## Synaptotagmin-13 (SYT13) in Homo sapiens

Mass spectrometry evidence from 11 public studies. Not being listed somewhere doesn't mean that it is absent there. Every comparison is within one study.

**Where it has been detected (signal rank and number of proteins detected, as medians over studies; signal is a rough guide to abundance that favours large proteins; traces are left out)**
* COR-L24 cells — no. 1600 of 8500 (1 study)
* RCC4 cells — no. 2600 of 6300 (1 study)
* pancreatic islets — no. 2900 of 6900 (1 study)
* TT cells — no. 3800 of 8100 (1 study)
* prefrontal cortex — no. 4100 of 8500 (1 study)
* pancreatic neuroendocrine neoplasm — no. 4100 of 7000 (1 study)
* cortical organoids — no. 4100 of 6100 (1 study)
* Merkel cell carcinoma xenograft tumor (Homo sapiens with Mus musculus) — no. 6300 of 11000 (1 study)
* NCI-H660 cells — no. 6100 of 9500 (1 study)

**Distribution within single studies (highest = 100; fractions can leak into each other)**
* COR-L24 cells 100, TT cells 24

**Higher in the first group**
* 10-week cortical organoids differentiated from human induced pluripotent stem cells vs human induced pluripotent stem cells (UCLiOO017-A-1 line); cortical organoids (IDMA medium) vs undifferentiated iPSCs: quantified only in IDMA organoid (n=3)
* 10-week cortical organoids differentiated from human induced pluripotent stem cells vs human induced pluripotent stem cells (UCLiOO017-A-1 line); cortical organoids (BrainPhys medium) vs undifferentiated iPSCs: quantified only in BrainPhys organoid (n=3)
* human iPSC-derived cells carrying doxycycline-inducible NGN2, cultured feeder-free; day 7 of neuronal induction vs undifferentiated iPSCs: quantified only in Day 7 neurons (n=3)
* human iPSC-derived cells carrying doxycycline-inducible NGN2, cultured feeder-free; day 14 of neuronal induction vs undifferentiated iPSCs: quantified only in Day 14 neurons (n=3)
* human KOLF2.1J iPSCs differentiated into neurons in culture; day 10 of neuronal differentiation vs undifferentiated iPSCs: 3.7× (n=5)
* human KOLF2.1J iPSCs differentiated into neurons in culture; day 14 of neuronal differentiation vs undifferentiated iPSCs: 5.2× (n=5)
* human KOLF2.1J iPSCs differentiated into neurons in culture; day 21 of neuronal differentiation vs undifferentiated iPSCs: 9.7× (n=5)
* human KOLF2.1J iPSCs differentiated into neurons in culture; day 28 of neuronal differentiation vs undifferentiated iPSCs: 7.4× (n=5)

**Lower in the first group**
* human Calu-3 lung adenocarcinoma cells; ancestral SARS-CoV-2 (7 days) vs UV-inactivated ancestral virus: 1.3× (n=3)
* human Calu-3 lung adenocarcinoma cells; ancestral SARS-CoV-2 (7 days) vs not infected: 1.3× (n=3)
* human Calu-3 lung adenocarcinoma cells; alpha variant SARS-CoV-2 (7 days) vs not infected: 1.3× (n=3)